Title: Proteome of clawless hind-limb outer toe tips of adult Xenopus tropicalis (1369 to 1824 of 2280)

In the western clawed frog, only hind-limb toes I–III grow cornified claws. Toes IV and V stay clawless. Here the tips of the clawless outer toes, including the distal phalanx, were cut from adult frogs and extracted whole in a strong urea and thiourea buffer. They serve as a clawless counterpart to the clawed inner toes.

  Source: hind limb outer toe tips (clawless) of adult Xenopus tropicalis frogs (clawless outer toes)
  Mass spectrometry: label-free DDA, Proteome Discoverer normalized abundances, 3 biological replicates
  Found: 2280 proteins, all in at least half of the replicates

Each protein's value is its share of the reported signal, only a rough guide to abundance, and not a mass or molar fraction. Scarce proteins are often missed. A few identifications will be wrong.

rank,gene,description,share (ppm)
1369,eps8l2,EPS8-like 2,35
1370,gldc,Glycine cleavage system P protein,35
1371,c1rl-prov,C1rl-prov protein,35
1372,u2af1,U2 small nuclear RNA auxiliary factor 1,35
1373,skic8,Superkiller complex protein 8,35
1374,mrc2,Mannose receptor C type 2,34
1375,pygb,"Alpha-1,4 glucan phosphorylase",34
1376,mat2a,S-adenosylmethionine synthase,34
1377,abracl,Costars family protein ABRACL,34
1378,pcca,"Propionyl-CoA carboxylase alpha chain, mitochondrial",34
1379,uba3,NEDD8-activating enzyme E1 catalytic subunit,34
1380,scp2,Sterol carrier protein 2,34
1381,tmed9,Hypothetical LOC496564,34
1382,gna13,"Guanine nucleotide binding protein (G protein), alpha 13",34
1383,pdcd4,Programmed cell death protein 4,34
1384,adam10,Disintegrin and metalloproteinase domain-containing protein 10,34
1385,psmc3,26S proteasome regulatory subunit 6A,34
1386,slc35a4,probable UDP-sugar transporter protein SLC35A4 isoform X2,33
1387,ttll12,Tubulin tyrosine ligase-like 12,33
1388,A0A803J2L5,Protein disulfide-isomerase A5,33
1389,hspa12a,Heat shock protein family A (Hsp70) member 12A,33
1390,krt9.2,"Keratin 9, gene 2",33
1391,A0A803JZX9,Protein NipSnap homolog 3A-like,33
1392,clta,Clathrin light chain,33
1393,rab18,"RAB18, member RAS oncogene family",33
1394,tmx4,Novel protein containing thioredoxin domain,33
1395,sec23a,Protein transport protein SEC23,33
1396,nmt1,Glycylpeptide N-tetradecanoyltransferase,33
1397,LOC100489081,Phospholipid scramblase,33
1398,farsa,phenylalanine--tRNA ligase,33
1399,nebl,Nebulette,33
1400,prkar1a,Protein kinase cAMP-dependent type I regulatory subunit alpha,33
1401,cox7c,"Cytochrome c oxidase subunit 7C, mitochondrial",33
1402,psme3,Proteasome activator subunit 3,32
1403,acads,Acyl-CoA dehydrogenase short chain,32
1404,grb2,Growth factor receptor-bound protein 2,32
1405,ninj2,Ninjurin-2,32
1406,anp32b,acidic leucine-rich nuclear phosphoprotein 32 family member B isoform X1,32
1407,krasl,Kirsten rat sarcoma viral oncogene homolog,32
1408,hint2,Histidine triad nucleotide binding protein 2,32
1409,lypla2,palmitoyl-protein hydrolase,32
1410,fah,Fumarylacetoacetase,32
1411,diaph2,protein diaphanous homolog 2 isoform X2,32
1412,ctsk,Cathepsin K,32
1413,map1a,Microtubule associated protein 1A,31
1414,ilk,Integrin-linked protein kinase,31
1415,sumo2,Small ubiquitin-related modifier 2,31
1416,fuca1,Alpha-L-fucosidase,31
1417,A0A803JYB8,Minor histocompatibility antigen H13,31
1418,tmem35b,Transmembrane protein 35B,31
1419,phex,Phosphate regulating endopeptidase homolog X-linked,31
1420,adsl,Adenylosuccinate lyase,31
1421,rap1b,Ras-related protein Rap-1b,31
1422,fmo3,Flavin-containing monooxygenase,31
1423,polr2e,DNA-directed RNA polymerase II subunit E,31
1424,ftmt,Ferritin,31
1425,ift88,Calcium-transporting ATPase,31
1426,amy2b,Alpha-amylase,31
1427,kctd15,BTB/POZ domain-containing protein kctd15,31
1428,tpm2,Tpm2 protein,31
1429,ipo7,Importin-7,31
1430,ndufs8,"NADH dehydrogenase [ubiquinone] iron-sulfur protein 8, mitochondrial",31
1431,psmb7,Proteasome subunit beta,31
1432,srsf11,Serine/arginine-rich splicing factor 11,30
1433,ctnnd1,Ctnnd1 protein,30
1434,fabp7,"Fatty acid binding protein 7, brain",30
1435,A0A6I8T035,Prostaglandin reductase 1,30
1436,gla,Alpha-galactosidase,30
1437,A0A803JKS4,Myc box-dependent-interacting protein 1,30
1438,ptgr2,Prostaglandin reductase 2,30
1439,krt12.2,"keratin, type I cytoskeletal 12",30
1440,efemp1,EGF-containing fibulin extracellular matrix protein 1,30
1441,tars1,threonine--tRNA ligase,30
1442,col4a6,"Collagen, type IV, alpha 6",30
1443,fam114a1,protein NOXP20 isoform X2,30
1444,rpl38,60S ribosomal protein L38,30
1445,aqp1,Aquaporin 1 (Colton blood group),30
1446,vnn2,"Vanin 1, gene 2",30
1447,cdk5rap3,CDK5 regulatory subunit associated protein 3,30
1448,LOC100145015,LOC100145015 protein,30
1449,cox6c,Cytochrome c oxidase subunit 6C,30
1450,cpq,Carboxypeptidase Q,30
1451,eif1ax,Eukaryotic translation initiation factor 4C,29
1452,zbtb1,RNA helicase,29
1453,mccc2,methylcrotonoyl-CoA carboxylase,29
1454,hsd17b12,Very-long-chain 3-oxoacyl-CoA reductase,29
1455,copz1,Coatomer subunit zeta,29
1456,chmp3,Charged multivesicular body protein 3,29
1457,rps6ka3,Ribosomal protein S6 kinase,29
1458,hes4,Fatty acid synthase,29
1459,yars1,Tyrosine--tRNA ligase,29
1460,thrap3,Thyroid hormone receptor-associated protein 3,29
1461,nolc1,nucleolar and coiled-body phosphoprotein 1 isoform X1,29
1462,LOC594893,LOC594893 protein,29
1463,htatip2,HIV-1 Tat interactive protein 2,29
1464,tfrc,Transferrin receptor protein 1,29
1465,dazap1,DAZ-associated protein 1,29
1466,mmp9.1,Matrix metalloproteinase-9,29
1467,arl3,ADP ribosylation factor-like GTPase 3,28
1468,mat1a,S-adenosylmethionine synthase,28
1469,rpe,Ribulose-phosphate 3-epimerase,28
1470,ipmk,Peptidyl-prolyl cis-trans isomerase,28
1471,pdp1,pyruvate dehyrogenase phosphatase catalytic subunit 1 isoform X1,28
1472,cadm3,Cell adhesion molecule 3,28
1473,nptn,Neuroplastin,28
1474,pah,phenylalanine 4-monooxygenase,28
1475,ndrg1,Protein NDRG1,28
1476,tsg101,Tumor susceptibility gene 101,28
1477,sec22b,Vesicle-trafficking protein SEC22b,28
1478,tfg,protein TFG,28
1479,eif4e3,Eukaryotic translation initiation factor 4E type 3,28
1480,ewsr1,RNA-binding protein EWS isoform X1,28
1481,glrx5,Glutaredoxin 5,28
1482,mturn,Maturin,27
1483,ech1,"Enoyl coenzyme A hydratase 1, peroxisomal",27
1484,cpa3,Carboxypeptidase A3,27
1485,hgs,Hepatocyte growth factor-regulated tyrosine kinase substrate,27
1486,gatd3ala,Uncharacterized protein LOC100145051 isoform X1,27
1487,LOC100495238,Uncharacterized protein LOC100495238,27
1488,aimp1,Aminoacyl tRNA synthetase complex-interacting multifunctional protein 1,27
1489,tmed7,Transmembrane p24 trafficking protein 7,27
1490,crybg1,Crystallin beta-gamma domain-containing 1,27
1491,pacsin3,Protein kinase C and casein kinase substrate in neurons 3,27
1492,XB5810926,Provisional ortholog of cytochrome P450 family 4 subfamily B member 1,27
1493,sh3bp1,SH3 domain-binding protein 1,27
1494,ndufv1,"NADH dehydrogenase [ubiquinone] flavoprotein 1, mitochondrial",27
1495,xt6l,XT-6 like,27
1496,pfdn2,LOC100145615 protein,27
1497,sec61b,Protein transport protein Sec61 subunit beta,27
1498,vps4b,vesicle-fusing ATPase,27
1499,csf1,Serine/threonine-protein phosphatase,27
1500,nefh,Neurofilament medium polypeptide,27
1501,parp3,Poly [ADP-ribose] polymerase,27
1502,sephs3,"selenide, water dikinase",26
1503,csde1,Cold shock domain containing E1,26
1504,endoul,Protein endoU,26
1505,ppil1,Peptidyl-prolyl cis-trans isomerase,26
1506,col6a6,"Collagen, type VI, alpha 6",26
1507,cbx3,Chromobox 3,26
1508,rps6ka1,non-specific serine/threonine protein kinase,26
1509,LOC100485711,Proteasome subunit beta,26
1510,brk1,protein BRICK1,26
1511,snrnp200,U5 small nuclear ribonucleoprotein 200 kDa helicase,26
1512,LOC100493190,phospholipase A2 inhibitor 25 kDa subunit isoform X2,26
1513,rcc1,Regulator of chromosome condensation 1,26
1514,mydgf,Myeloid-derived growth factor,26
1515,A0A803KIJ5,Translation initiation factor eIF-2B subunit beta,26
1516,tbca,Tubulin-specific chaperone A,26
1517,atp6v1h,V-type proton ATPase subunit H,26
1518,rab5a,"RAB5A, member RAS oncogene family",26
1519,gfus,GDP-L-fucose synthase,26
1520,mapre2,Microtubule-associated protein RP/EB family member 2,26
1521,slc3a2,4F2 cell-surface antigen heavy chain,26
1522,A0A6I8R649,Cecropin-D,26
1523,lsm7,"LSM7 homolog, U6 small nuclear RNA and mRNA degradation associated",26
1524,c1qtnf3,complement C1q tumor necrosis factor-related protein 3 isoform X2,26
1525,pip5k1b,"Phosphatidylinositol-4-phosphate 5-kinase, type I, beta",26
1526,LOC100494026,Phospholipase A2 inhibitor and Ly6/PLAUR domain-containing protein,26
1527,tra2a,Transformer 2 alpha homolog,26
1528,fkbp7-prov,peptidylprolyl isomerase,26
1529,palmd,palmdelphin,26
1530,ubqln4,Ubiquilin 4,25
1531,rab27b,small monomeric GTPase,25
1532,mgc147631,Acyl-CoA dehydrogenase (3J649),25
1533,elavl1,ELAV-like protein,25
1534,ndufs2,"NADH dehydrogenase [ubiquinone] iron-sulfur protein 2, mitochondrial",25
1535,naglu,alpha-N-acetylglucosaminidase,25
1536,nop58,NOP58 ribonucleoprotein,25
1537,abi1,Abl interactor 1,25
1538,ccndbp1,cyclin-D1-binding protein 1,25
1539,mgll,monoglyceride lipase isoform X2,25
1540,cav1,Caveolin,25
1541,LOC108644463,"Retinal rod rhodopsin-sensitive cGMP 3',5'-cyclic phosphodiesterase subunit delta",25
1542,cilp2,Cartilage intermediate layer protein 2,25
1543,P84382,Antimicrobial peptide 2,25
1544,aldh16a1,Aldehyde dehydrogenase 16 family member A1,25
1545,ist1,IST1 homolog,25
1546,ciapin1,Anamorsin,25
1547,cilp,Cartilage intermediate layer protein,25
1548,nudt9,Nudix hydrolase 9,25
1549,ndufa11,NADH dehydrogenase [ubiquinone] 1 alpha subcomplex subunit 11,25
1550,ephx1,Epoxide hydrolase,24
1551,eps15l1,Epidermal growth factor receptor pathway substrate 15-like 1,24
1552,rhoa,Ras homolog family member A,24
1553,LOC100489732,Uncharacterized LOC100489732,24
1554,apoc2,Apolipoprotein C-II,24
1555,pfdn1,prefoldin subunit 1,24
1556,mpo,Myeloperoxidase,24
1557,atp6v1g1,V-type proton ATPase subunit G,24
1558,ro60,60 kDa SS-A/Ro ribonucleoprotein,24
1559,camk2d,calcium/calmodulin-dependent protein kinase,24
1560,cybc1,Cytochrome b-245 chaperone 1 homolog,24
1561,uox,Uricase,24
1562,itgb3,Integrin beta,24
1563,tpp2,Tripeptidyl-peptidase 2,24
1564,trmt112,Multifunctional methyltransferase subunit TRM112-like protein,24
1565,diaph1,protein diaphanous homolog 1 isoform X3,24
1566,fnta,"Farnesyltransferase, CAAX box, alpha",24
1567,acsf2,Acyl-CoA synthetase family member 2,23
1568,endod1,Endonuclease domain containing 1,23
1569,ppm1g,"Protein phosphatase, Mg2+/Mn2+-dependent 1G",23
1570,sod3,Superoxide dismutase,23
1571,dkc1,"Dyskeratosis congenita 1, dyskerin",23
1572,dhrs11,Dehydrogenase/reductase (SDR family) member 11,23
1573,vps26a,Vacuolar protein sorting-associated protein 26A,23
1574,rheb,GTP-binding protein Rheb,23
1575,LOC100497323,nicotinamide N-methyltransferase,23
1576,vill,Villin-1,23
1577,gnai1,"Guanine nucleotide-binding protein (G protein), alpha-inhibiting activity polypeptide 1",23
1578,denr,Density-regulated protein,23
1579,aox1,aldehyde oxidase,23
1580,gphn,gephyrin isoform X14,23
1581,smc3,Structural maintenance of chromosomes protein,23
1582,tom1l2,Target of myb1 like 2 membrane trafficking protein,23
1583,col6a5,collagen alpha-6(VI) chain isoform X1,23
1584,mccc1,Methylcrotonoyl-Coenzyme A carboxylase 1 (Alpha),23
1585,wdr26,WD repeat-containing protein 26,23
1586,mlec,Malectin,23
1587,glg1,Golgi apparatus protein 1,23
1588,cops5,COP9 signalosome complex subunit 5,23
1589,rars1,"Arginine--tRNA ligase, cytoplasmic",23
1590,ufm1,Ubiquitin-fold modifier 1,22
1591,get3,ATPase GET3,22
1592,LOC594886,nicotinamide N-methyltransferase,22
1593,atp6v1c1,V-type proton ATPase subunit C 1,22
1594,LOC779487,LOC779487 protein,22
1595,c3,Complement C3,22
1596,LOC101735110,neuroblast differentiation-associated protein AHNAK,22
1597,ddc,Dopa decarboxylase,22
1598,znf9,Cnbp protein,22
1599,eef1e1,Eef1e1 protein,22
1600,dnm1,dynamin GTPase,22
1601,gstm1,glutathione transferase,22
1602,tnnt3,"troponin T, fast skeletal muscle isoform X27",22
1603,magoh,protein mago nashi homolog,22
1604,ldb3,LIM domain binding 3,22
1605,XENTR_v900304111mg,Nuclear mitotic apparatus protein 1,22
1606,A0A803JMZ8,GST N-terminal domain-containing protein,22
1607,cyrib,CYFIP-related Rac1 interactor B,21
1608,mpdu1,Mannose-P-dolichol utilization defect 1 protein homolog,21
1609,LOC548400,cathepsin X,21
1610,ighx,Ighx protein,21
1611,ankrd28,Ankyrin repeat domain 28,21
1612,dbn1,Drebrin 1,21
1613,gng7,Guanine nucleotide-binding protein subunit gamma,21
1614,nipsnap2,Glioblastoma amplified sequence,21
1615,sccpdh,Saccharopine dehydrogenase (putative),21
1616,hypk,Huntingtin interacting protein K,21
1617,ube2k,E2 ubiquitin-conjugating enzyme,21
1618,scfd1,Sec1 family domain-containing 1,21
1619,TEgg069a24.1,Ester hydrolase C11orf54 homolog,21
1620,rbm8a,RNA-binding protein 8A,21
1621,vmo1,Vitelline membrane outer layer 1 homolog,20
1622,aldh3b2,Aldehyde dehydrogenase,20
1623,arhgap1,Arhgap1 protein,20
1624,asah1,ceramidase,20
1625,nudt2,Bis(5'-nucleosyl)-tetraphosphatase [asymmetrical],20
1626,gpm6b,Glycoprotein M6B,20
1627,angptl2,Angptl2 protein,20
1628,snx6,Sorting nexin,20
1629,sf3b1,Splicing factor 3B subunit 1,20
1630,nploc4,"NPL4 homolog, ubiquitin recognition factor",20
1631,st14,MGC89623 protein,20
1632,pabpn1,Polyadenylate-binding protein 2,20
1633,angpt4.2,ADP-ribosylation factor-like 10B,20
1634,XENTR_v900303562mg,VBS domain-containing protein,20
1635,hebp2,Novel protein,20
1636,fam114a2,protein FAM114A2,20
1637,slc25a18,Slc25a18 protein,20
1638,LOC100495212,Myosin-4-like,20
1639,gnb4,"Guanine nucleotide-binding protein (G protein), beta polypeptide 4",20
1640,cbr1.1,carbonyl reductase (NADPH),20
1641,pxn,Paxillin,20
1642,cpox,coproporphyrinogen oxidase,20
1643,wdr77,LOC100144971 protein,20
1644,npc2,NPC intracellular cholesterol transporter 2,20
1645,LOC100487580,Ovostatin-like,20
1646,ndufs4,"NADH dehydrogenase [ubiquinone] iron-sulfur protein 4, mitochondrial",20
1647,lamb2,Laminin subunit beta 2,20
1648,akr1c4,Rho crystallin,19
1649,dnajb11,dnaJ homolog subfamily B member 11,19
1650,pam,peptidyl-glycine alpha-amidating monooxygenase isoform 1 precursor,19
1651,stx7,Syntaxin-7,19
1652,ap3m2,AP-3 complex subunit mu-2,19
1653,mett,Indolethylamine N-methyltransferase-like,19
1654,bcap31,Endoplasmic reticulum transmembrane protein,19
1655,dctn3,LOC100125086 protein,19
1656,prkcsh,Glucosidase 2 subunit beta,19
1657,lrrfip1,leucine-rich repeat flightless-interacting protein 1 isoform X23,19
1658,acsl3,LOC100036652 protein,19
1659,itga3,Integrin subunit alpha 3,19
1660,A0A803JPF2,Mitochondrial ribosomal protein L12,19
1661,ndufb9,NADH dehydrogenase [ubiquinone] 1 beta subcomplex subunit 9,19
1662,gapvd1,GTPase-activating protein and VPS9 domain-containing protein 1 isoform X1,19
1663,spcs2,Signal peptidase complex subunit 2,19
1664,arhgdia,Rho GDP dissociation inhibitor (GDI) alpha,19
1665,sumo3,Small ubiquitin-related modifier 3,19
1666,cops7b,COP9 signalosome complex subunit 7b,19
1667,pdhx,Dihydrolipoamide acetyltransferase component of pyruvate dehydrogenase complex,19
1668,csnk1d,Casein kinase I isoform delta,19
1669,tcn2,Tcn2 protein,19
1670,vti1b,Vesicle transport through interaction with t-SNAREs 1B,19
1671,selenof,selenoprotein F isoform 1 precursor,19
1672,XENTR_v900283712mg,VWFD domain-containing protein,19
1673,eef1a2,Elongation factor 1-alpha,19
1674,hsd17b6,Hydroxysteroid (17-beta) dehydrogenase 6 precursor,19
1675,LOC100496329,Bifunctional protein GlmU,19
1676,phospho1,"Phosphatase, orphan 1",19
1677,cdc37,Hsp90 co-chaperone Cdc37,19
1678,septin5,Septin,19
1679,abcf1,ATP-binding cassette sub-family F member 1,19
1680,polr1c,DNA-directed RNA polymerases I and III subunit RPAC1,19
1681,anpep,Aminopeptidase,19
1682,kpna4,Importin subunit alpha,19
1683,shmt1,Serine hydroxymethyltransferase,19
1684,LOC100486242,Tyrosinase-like,18
1685,gng5,Di-N-acetylchitobiase,18
1686,atg3,Ubiquitin-like-conjugating enzyme ATG3,18
1687,scarb2,Scavenger receptor class B member 2,18
1688,nubp2,Cytosolic Fe-S cluster assembly factor nubp2,18
1689,bub3,BUB3 budding uninhibited by benzimidazoles 3 homolog (Yeast),18
1690,uap1l1,UDP-N-acteylglucosamine pyrophosphorylase 1-like 1,18
1691,tmed4,Transmembrane p24 trafficking protein 4,18
1692,ckmt1b,creatine kinase,18
1693,gfpt1,glutamine--fructose-6-phosphate transaminase (isomerizing),18
1694,nup62,Nucleoporin 62kDa,18
1695,ap1m2,AP-1 complex subunit mu-2,18
1696,LOC100135111,LOC100135111 protein,18
1697,abhd10,Abhydrolase domain-containing 10,18
1698,hgd,"Homogentisate 1,2-dioxygenase",18
1699,prps1,ribose-phosphate diphosphokinase,18
1700,prkca,Protein kinase C alpha type,18
1701,rae1,Rae1 protein homolog,18
1702,lypd3,ly6/PLAUR domain-containing protein 3,18
1703,ubqln1,ubiquilin-1 isoform X1,18
1704,sf3b6,Splicing factor 3b subunit 6,18
1705,casq1,Calsequestrin,18
1706,ppp6c,Serine/threonine-protein phosphatase,18
1707,perp,"PERP, TP53 apoptosis effector",18
1708,ankfy1,Ankyrin repeat and FYVE domain containing 1,18
1709,supt5h,Transcription elongation factor SPT5,18
1710,rac2,"Novel protein similar to ras-related C3 botulinum toxin substrate 1 (Rho family, small GTP binding protein Rac1)",18
1711,col4a2,"Collagen, type IV, alpha 2",18
1712,ncoa5,Nuclear receptor coactivator 5,18
1713,vwa1,von Willebrand factor A domain-containing protein 1,18
1714,srsf12,Serine-arginine repressor protein (35 kDa),17
1715,XENTR_v90030279mg,Liprin-beta-1,17
1716,LOC100496871,nicotinamide N-methyltransferase,17
1717,paip2b,DDRGK domain-containing protein 1,17
1718,stk3,non-specific serine/threonine protein kinase,17
1719,gnpda2,Glucosamine-6-phosphate isomerase,17
1720,lonp1,"Lon protease homolog, mitochondrial",17
1721,nenf,neudesin isoform X1,17
1722,rbm14,"Novel protein containing RNA recognition motifs. (A.k.a. RRM, RBD, or RNP domain)",17
1723,stk26,Serine/threonine kinase 26,17
1724,hsp90aa1.1,Heat shock protein 90kDa alpha family class A member 1,17
1725,homez,Solute carrier family 25 member 13,17
1726,rap2a,small monomeric GTPase,17
1727,txn2,Thioredoxin 2,17
1728,arl1,ADP ribosylation factor-like GTPase 1,17
1729,klf8,"Coiled-coil domain-containing protein 90B, mitochondrial",17
1730,vtn,Vitronectin,17
1731,casp7,Caspase 7,17
1732,sdcbp,Syndecan binding protein (Syntenin),17
1733,cbx1,Chromobox 1,17
1734,LOC100038305,Sulfotransferase,17
1735,gpa33,Glycoprotein A33 (transmembrane),17
1736,mtdh,Metadherin,17
1737,urod,Uroporphyrinogen decarboxylase,17
1738,spcs3,Signal peptidase complex subunit 3,17
1739,stx12,Syntaxin-12,17
1740,poglut3,LOC100145729 protein,16
1741,cfl2,Cofilin-2,16
1742,TGas053k02.1-001,Sulfotransferase,16
1743,LOC100492280,procollagen-proline 4-dioxygenase,16
1744,nectin1,nectin-1 isoform X3,16
1745,bcl2l13,bcl-2-like protein 13,16
1746,htra1,Serine protease HTRA1,16
1747,hk1,hexokinase,16
1748,arc3,Amphibian RCA protein 3,16
1749,LOC116411558,pinin-like,16
1750,ngfr,Nerve growth factor receptor,16
1751,piezo1,Adenine phosphoribosyltransferase,16
1752,coq8a,"Atypical kinase COQ8A, mitochondrial",16
1753,npl,N-acetylneuraminate lyase,16
1754,galk1,Galactokinase 1,16
1755,htatsf1,HIV-1 Tat specific factor 1,16
1756,ctnna2,Catenin alpha-2,16
1757,srsf6,"Splicing factor, arginine/serine-rich 6",16
1758,cuta,CutA divalent cation tolerance homolog,16
1759,dek,DEK proto-oncogene,16
1760,mob4,"MOB family member 4, phocein",16
1761,nagk,N-acetyl-D-glucosamine kinase,16
1762,col16a1,collagen alpha-1(XVI) chain isoform X3,16
1763,LOC100145246,LOC100145246 protein,16
1764,crata,Carnitine O-acetyltransferase a,16
1765,hsbp1,Heat shock factor-binding protein 1,16
1766,sowahd,DnaJ heat shock protein family (Hsp40) member B1,16
1767,ppp3cc,Serine/threonine-protein phosphatase,16
1768,tatdn1,TatD DNase domain-containing 1,16
1769,crabp2,Cellular retinoic acid-binding protein 2,16
1770,LOC100170611,A.superbus venom factor 1,16
1771,echdc2,Enoyl-CoA hydratase domain containing 2,15
1772,metap2,Methionine aminopeptidase 2,15
1773,XB5836416,Rho crystallin,15
1774,F7EJE8,Unconventional myosin-XVIIIa,15
1775,bpgm,Phosphoglycerate mutase,15
1776,gnai3,G protein subunit alpha i3,15
1777,rad21,RAD21 cohesin complex component,15
1778,slc25a1,"Solute carrier family 25 (Mitochondrial carrier citrate transporter), member 1",15
1779,gemin7,Novel protein orthologous to chromosome 6 open reading frame 55,15
1780,nup54,Nucleoporin 54,15
1781,LOC105947975,inducible metalloproteinase inhibitor protein-like,15
1782,palld,Palld protein,15
1783,hmbs,hydroxymethylbilane synthase,15
1784,krt19,keratin 19,15
1785,rab29,Nuclear casein kinase and cyclin-dependent kinase substrate 1,15
1786,synm,Synemin,15
1787,snx1,Sorting nexin-1,15
1788,ablim1,actin-binding LIM protein 1 isoform X5,15
1789,mob1a,MOB kinase activator 1A isoform X2,15
1790,colec12,Collectin-12,15
1791,XB5846730,Provisional ortholog of nicotinamide N-methyltransferase,15
1792,ndufa9,NADH:ubiquinone oxidoreductase subunit A9,15
1793,cmas,N-acylneuraminate cytidylyltransferase,15
1794,A0A6I8PLK3,DJ-1_PfpI domain-containing protein,15
1795,galk2,Galactokinase 2,15
1796,nfyc,Nuclear transcription factor Y subunit gamma,15
1797,myadm,Myeloid-associated differentiation marker homolog,15
1798,XENTR_v90028440mg,tryptophan 5-monooxygenase,15
1799,snx12,Sorting nexin 12,15
1800,ahcyl1,Adenosylhomocysteinase like 1,15
1801,ubtf,Upstream-binding transcription factor,15
1802,prps2,Ribose-phosphate pyrophosphokinase 2,15
1803,XENTR_v90026147mg,Alpha-2-macroglobulin-like,15
1804,l1cam,L1 cell adhesion molecule,15
1805,prpf8,Pre-mRNA-processing factor 8,15
1806,ctsv,Cathepsin L2,15
1807,tnmd,Tenomodulin,15
1808,mhc1-uaa,MHC class I antigen,15
1809,ctcf,CCCTC-binding factor,14
1810,gan,Giant axonal neuropathy (Gigaxonin),14
1811,cad,CAD protein,14
1812,eif2b1,Translation initiation factor eIF-2B subunit alpha,14
1813,micos13,MICOS complex subunit MIC13,14
1814,sec24c,"SEC24 homolog C, COPII coat complex component",14
1815,ranbp3,Ran-binding protein 3,14
1816,p3h1,procollagen-proline 3-dioxygenase,14
1817,XENTR_v90025855mg,Alpha-2-macroglobulin-like,14
1818,LOC108646250,complement C3,14
1819,cops3,COP9 signalosome complex subunit 3,14
1820,vat1l,Vesicle amine transport 1-like,14
1821,vbp1,Prefoldin subunit 3,14
1822,LOC101735031,Nicotinamide N-methyltransferase,14
1823,A0A803KGA7,P-type domain-containing protein,14
1824,wdr12,Ribosome biogenesis protein WDR12,14